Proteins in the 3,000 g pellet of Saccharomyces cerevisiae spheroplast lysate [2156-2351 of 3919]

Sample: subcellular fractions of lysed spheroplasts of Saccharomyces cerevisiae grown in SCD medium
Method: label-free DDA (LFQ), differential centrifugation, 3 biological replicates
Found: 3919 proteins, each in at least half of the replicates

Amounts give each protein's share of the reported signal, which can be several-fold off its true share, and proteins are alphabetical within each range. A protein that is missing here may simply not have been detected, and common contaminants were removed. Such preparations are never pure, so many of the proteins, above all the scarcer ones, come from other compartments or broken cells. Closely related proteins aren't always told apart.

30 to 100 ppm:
ABP140, tRNA(Thr) (cytosine(32)-N(3))-methyltransferase; usual location: cytoplasm and cytoskeleton
ADH4, Alcohol dehydrogenase 4; usual location: mitochondrion
AEP2, ATPase expression protein 2, mitochondrial; usual location: mitochondrion
AIM14, Probable metalloreductase AIM14; usual location: membrane
AIM19, Altered inheritance of mitochondria protein 19, mitochondrial; usual location: mitochondrion
AIM21, Altered inheritance of mitochondria protein 21; usual location: cytoplasm and cytoskeleton
ALG14, UDP-N-acetylglucosamine transferase subunit ALG14; usual location: endoplasmic reticulum and nucleus
APS1, AP-1 complex subunit sigma-1; usual location: cytoplasm and nucleus
ARD1, N-terminal acetyltransferase A complex catalytic subunit ARD1; usual location: cytoplasm
BCK1, Serine/threonine-protein kinase BCK1/SLK1/SSP31; usual location: cytoplasm
BIG1, Protein BIG1; usual location: endoplasmic reticulum
BOI1, BEM1-interacting protein 1; usual location: bud and bud neck
BOL2, BolA-like protein 2; usual location: cytoplasm and nucleus
BRL1, Nucleus export protein BRL1; usual location: nucleus
BRR6, Nucleus export protein BRR6; usual location: nucleus
BUD21, U3 small nucleolar RNA-associated protein 16; usual location: nucleus and nucleolus
CAP2, F-actin-capping protein subunit beta; usual location: cytoplasm and cytoskeleton
CBC2, Nuclear cap-binding protein subunit 2; usual location: nucleus and cytoplasm
CBK1, Serine/threonine-protein kinase CBK1
CBP4, Assembly factor CBP4; usual location: mitochondrion
CCH1, Calcium-channel protein CCH1; usual location: cell membrane
CDC55, Protein phosphatase PP2A regulatory subunit B
CEG1, mRNA-capping enzyme subunit alpha; usual location: nucleus
CHS2, Chitin synthase 2; usual location: membrane
CIN8, Kinesin-like protein CIN8; usual location: cytoplasm and cytoskeleton
CKA1, Casein kinase II subunit alpha
CNE1, Calnexin homolog; usual location: endoplasmic reticulum
CNM67, Chaotic nuclear migration protein 67; usual location: cytoplasm and cytoskeleton
COQ2, 4-hydroxybenzoate polyprenyltransferase, mitochondrial; usual location: mitochondrion
COS1/COS3/COS2, Protein COS1; usual location: membrane
COX10, Protoheme IX farnesyltransferase, mitochondrial; usual location: mitochondrion
CPR2, Peptidyl-prolyl cis-trans isomerase B; usual location: secreted
CTR9, RNA polymerase-associated protein CTR9; usual location: nucleus and nucleoplasm
DAP1, Damage response protein 1
DBP10, ATP-dependent RNA helicase DBP10; usual location: nucleus and nucleolus
DOM34, Protein DOM34; usual location: cytoplasm
DOT5, Peroxiredoxin DOT5; usual location: nucleus and chromosome
DPH2, 2-(3-amino-3-carboxypropyl)histidine synthase subunit 2; usual location: cytoplasm
EFM1, Protein-lysine N-methyltransferase EFM1; usual location: cytoplasm
ELP2, Elongator complex protein 2; usual location: cytoplasm and nucleus
ENP2, Ribosome biogenesis protein ENP2; usual location: nucleus and nucleolus
ENT1, Epsin-1; usual location: cytoplasm and membrane
ENT3, Epsin-3; usual location: cytoplasm and Golgi
ENT4, Epsin-4
ERP6, Protein ERP6; usual location: endoplasmic reticulum
ERV2, FAD-linked sulfhydryl oxidase ERV2; usual location: endoplasmic reticulum
EUC1, Transcription factor-like protein EUC1; usual location: chromosome
FCF1, rRNA-processing protein FCF1; usual location: nucleus and nucleolus
FHL1, Pre-rRNA-processing protein FHL1; usual location: nucleus
FMT1, Methionyl-tRNA formyltransferase, mitochondrial; usual location: mitochondrion and cytoplasm
FUN26, Nucleoside transporter FUN26; usual location: membrane
GAT1, Transcriptional regulatory protein GAT1; usual location: nucleus
GDH2, NAD-specific glutamate dehydrogenase
GDT1, Divalent cation/proton antiporter GDT1; usual location: Golgi
GFD1, mRNA transport factor GFD1; usual location: cytoplasm and nucleus
GLK1, Glucokinase-1
GLO3, ADP-ribosylation factor GTPase-activating protein GLO3; usual location: Golgi
GUF1, Translation factor GUF1, mitochondrial; usual location: mitochondrion
HAM1, Inosine triphosphate pyrophosphatase; usual location: cytoplasm and nucleus
HDA1, Histone deacetylase HDA1; usual location: nucleus
HER2, Glutamyl-tRNA(Gln) amidotransferase subunit A, mitochondrial; usual location: mitochondrion
HIS5, Histidinol-phosphate aminotransferase
HOS3, Histone deacetylase HOS3; usual location: nucleus
HSL7, Protein arginine N-methyltransferase HSL7; usual location: bud neck
HSP42, Heat shock protein 42
HTL1, High temperature lethal protein 1; usual location: nucleus
HXK1, Hexokinase-1
IES3, Ino eighty subunit 3; usual location: nucleus
IGO2, mRNA stability protein IGO2; usual location: cytoplasm and nucleus
IMD2, Inosine-5'-monophosphate dehydrogenase 2; usual location: cytoplasm
INP53, Polyphosphatidylinositol phosphatase INP53; usual location: cytoplasm
KIN2, Serine/threonine-protein kinase KIN2; usual location: cytoplasm and cell membrane
KTR4, Probable mannosyltransferase KTR4; usual location: membrane
LCB5, Sphingoid long chain base kinase 5; usual location: Golgi
LSB3, LAS seventeen-binding protein 3; usual location: cytoplasm
LST4, Protein LST4
MCM6, DNA replication licensing factor MCM6; usual location: nucleus
MEP1/MEP3, Ammonium transporter MEP1; usual location: membrane
MET13, Methylenetetrahydrofolate reductase 2
MET22, 3'(2'),5'-bisphosphate nucleotidase; usual location: cytoplasm and nucleus
MOT3, Transcriptional activator/repressor MOT3; usual location: nucleus
MRC1, Mediator of replication checkpoint protein 1; usual location: nucleus
MRX3, MIOREX complex component 3; usual location: mitochondrion
MSO1, Protein MSO1
MSP1, Outer mitochondrial transmembrane helix translocase; usual location: mitochondrion and peroxisome
MSR1, Arginine--tRNA ligase, mitochondrial; usual location: mitochondrion
MSS2, Protein MSS2, mitochondrial; usual location: mitochondrion
MSS4, Phosphatidylinositol 4-phosphate 5-kinase MSS4; usual location: cell membrane
MTG1, Mitochondrial GTPase 1; usual location: mitochondrion
MUD2, Splicing factor MUD2
MYO3, Myosin-3; usual location: cytoplasm and cytoskeleton
NCE101, Non-classical export protein 1; usual location: membrane
NMT1, Glycylpeptide N-tetradecanoyltransferase; usual location: cytoplasm
NNF2, Protein NNF2; usual location: endoplasmic reticulum
NST1, Stress response protein NST1; usual location: cytoplasm
NTA1, Protein N-terminal amidase
ODC1, Mitochondrial 2-oxodicarboxylate carrier 1; usual location: mitochondrion
PAM1, Protein PAM1
PAN3, PAN2-PAN3 deadenylation complex subunit PAN3; usual location: cytoplasm
PAR32, Protein PAR32; usual location: cytoplasm
PDH1, Probable 2-methylcitrate dehydratase
PKH2, Serine/threonine-protein kinase PKH2; usual location: nucleus and cytoplasm
PKP2, [Pyruvate dehydrogenase (acetyl-transferring)] kinase 2, mitochondrial; usual location: mitochondrion
PMT7, Probable dolichyl-phosphate-mannose--protein mannosyltransferase 7; usual location: endoplasmic reticulum
POF1, Nicotinamide mononucleotide adenylyltransferase; usual location: cytoplasm and nucleus
POR2, Non-selective voltage-gated ion channel 2; usual location: mitochondrion
PTA1, Pre-tRNA-processing protein PTA1; usual location: nucleus
PTC4, Protein phosphatase 2C homolog 4
PUS1, tRNA pseudouridine synthase 1; usual location: nucleus
QNS1, Glutamine-dependent NAD(+) synthetase
QRI1, UDP-N-acetylglucosamine pyrophosphorylase; usual location: cytoplasm
QRI7, tRNA N6-adenosine threonylcarbamoyltransferase, mitochondrial; usual location: mitochondrion
RAD27, Flap endonuclease 1; usual location: nucleus and nucleolus
RAX2, Bud site selection protein RAX2; usual location: cell membrane and bud neck
REI1, Cytoplasmic 60S subunit biogenesis factor REI1; usual location: cytoplasm
RFU1, Regulator of free ubiquitin chains 1; usual location: endosome
RIM11, Serine/threonine-protein kinase RIM11/MSD1
RIO2, Serine/threonine-protein kinase RIO2; usual location: cytoplasm and nucleus
RIT1, tRNA A64-2'-O-ribosylphosphate transferase
RKR1, E3 ubiquitin-protein ligase listerin; usual location: nucleus and cytoplasm
RMT2, Protein arginine N-methyltransferase 2; usual location: cytoplasm and nucleus
RNA15, mRNA 3'-end-processing protein RNA15; usual location: nucleus
RNH70, RNA exonuclease 1; usual location: nucleus
RNT1, Ribonuclease 3
ROK1, ATP-dependent RNA helicase ROK1; usual location: nucleus and nucleolus
RRP40, Exosome complex component RRP40; usual location: cytoplasm and nucleus
RXT2, Transcriptional regulatory protein RXT2; usual location: nucleus
SCY1, Protein kinase-like protein SCY1
SDH6, Succinate dehydrogenase assembly factor 1, mitochondrial; usual location: mitochondrion
SEC39, Protein transport protein SEC39; usual location: endoplasmic reticulum
SEC59, Dolichol kinase; usual location: endoplasmic reticulum
SEN15, tRNA-splicing endonuclease subunit SEN15; usual location: nucleus and endomembrane system
SEN2, tRNA-splicing endonuclease subunit SEN2; usual location: nucleus and endomembrane system
SHE3, SWI5-dependent HO expression protein 3; usual location: endoplasmic reticulum
SIR2, NAD-dependent histone deacetylase SIR2; usual location: nucleus and nucleolus
SKT5, Chitin synthase regulator SKT5; usual location: cell membrane
SMC1, Structural maintenance of chromosomes protein 1; usual location: nucleus and chromosome
SMD3, Small nuclear ribonucleoprotein Sm D3; usual location: cytoplasm and cytosol
SMY2, Protein SMY2; usual location: cytoplasm
SNF1, Carbon catabolite-derepressing protein kinase; usual location: cytoplasm and nucleus
SNF12, Transcription regulatory protein SNF12; usual location: nucleus
SPC29, Spindle pole component 29; usual location: nucleus and cytoplasm
SST2, Protein SST2
STU2, Protein STU2; usual location: cytoplasm and cytoskeleton
SUM1, Suppressor of mar1-1 protein; usual location: nucleus
SWI3, SWI/SNF complex subunit SWI3; usual location: nucleus
SWI4, Regulatory protein SWI4
SXM1, Importin beta SMX1; usual location: cytoplasm and nucleus
SYO1, Synchronized import protein 1; usual location: cytoplasm and nucleus
TAF10, SAGA complex/transcription factor TFIID complex subunit TAF10; usual location: nucleus
TAF2, Transcription initiation factor TFIID subunit 2; usual location: nucleus
TAF4, Transcription initiation factor TFIID subunit 4; usual location: nucleus
TAF8, Transcription initiation factor TFIID subunit 8; usual location: nucleus
TAH11, Cell division cycle protein CDT1; usual location: cytoplasm and nucleus
TBF1, Protein TBF1; usual location: nucleus and chromosome
TFB5, General transcription and DNA repair factor IIH subunit TFB5; usual location: nucleus
TGL3, Triacylglycerol lipase 3; usual location: lipid droplet
TPS1, Alpha,alpha-trehalose-phosphate synthase [UDP-forming] 56 kDa subunit; usual location: cytoplasm
TPS3, Trehalose synthase complex regulatory subunit TPS3; usual location: cytoplasm
TRM5, tRNA (guanine(37)-N(1))-methyltransferase; usual location: mitochondrion and nucleus
TRP4, Anthranilate phosphoribosyltransferase
TY2B-GR1, Transposon Ty2-GR1 Gag-Pol polyprotein; usual location: cytoplasm and nucleus
UFD1, Ubiquitin fusion degradation protein 1
UIP3, ULP1-interacting protein 3; usual location: nucleus and cell membrane
UPC2, Sterol uptake control protein 2; usual location: nucleus
USE1, Protein transport protein USE1; usual location: endoplasmic reticulum
UTP11, U3 small nucleolar RNA-associated protein 11; usual location: nucleus and nucleolus
VAC14, Vacuole morphology and inheritance protein 14; usual location: vacuole
VAM6, Vacuolar morphogenesis protein 6; usual location: vacuole
VAM7, Vacuolar morphogenesis protein 7; usual location: vacuole
VPS15, Serine/threonine-protein kinase VPS15; usual location: Golgi and endosome membrane
VPS17, Vacuolar protein sorting-associated protein 17; usual location: endomembrane system
VPS30, Vacuolar protein sorting-associated protein 30; usual location: endosome membrane and vacuole
VPS33, Vacuolar protein sorting-associated protein 33; usual location: vacuole
VTH2/VTH1, VPS10 homolog 2; usual location: Golgi
YCL012C, UPF0357 protein YCL012C
YCR087C-A, UPF0743 protein YCR087C-A; usual location: nucleus and nucleolus
YDL086W, Putative carboxymethylenebutenolidase
YDL180W, Uncharacterized membrane protein YDL180W; usual location: vacuole
YDR514C, Uncharacterized protein YDR514C; usual location: nucleus and mitochondrion
YGR250C, Uncharacterized RNA-binding protein YGR250C
YHI9, Uncharacterized isomerase YHI9
YHR097C, Uncharacterized protein YHR097C; usual location: cytoplasm and nucleus
YJL055W, LOG family protein YJL055W
YJR015W, Uncharacterized endoplasmic reticulum membrane protein YJR015W; usual location: endoplasmic reticulum
YMR027W, Damage-control phosphatase YMR027W
YOL098C, Uncharacterized protein YOL098C
YOR022C, Probable phospholipase YOR022C, mitochondrial; usual location: mitochondrion
YOR1, Oligomycin resistance ATP-dependent permease YOR1; usual location: cell membrane
YPK2, Serine/threonine-protein kinase YPK2/YKR2; usual location: cytoplasm
YPL107W, UPF0651 protein YPL107W, mitochondrial; usual location: mitochondrion
YPL162C, Vacuolar membrane protein YPL162C; usual location: vacuole
YPL245W, Uncharacterized protein YPL245W; usual location: cytoplasm and nucleus
YPQ2, Vacuolar arginine/histidine antiporter YPQ2; usual location: vacuole
YRF1-6/YRF1-7/YRF1-3/…, Y' element ATP-dependent helicase protein 1 copy 6
YVH1, Tyrosine-protein phosphatase YVH1